**SRP19 (Signal recognition particle 19 kDa protein), Equus caballus**

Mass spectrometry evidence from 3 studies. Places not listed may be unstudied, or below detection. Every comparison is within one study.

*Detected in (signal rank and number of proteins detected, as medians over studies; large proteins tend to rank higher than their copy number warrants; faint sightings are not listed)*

• articular cartilage — no. 1400 of 3000 (1 study)
• myofibroblasts — no. 1500 of 3200 (1 study)
• superficial digital flexor tendon — no. 2000 of 4600 (1 study)
• common digital extensor tendon — no. 2300 of 3800 (1 study)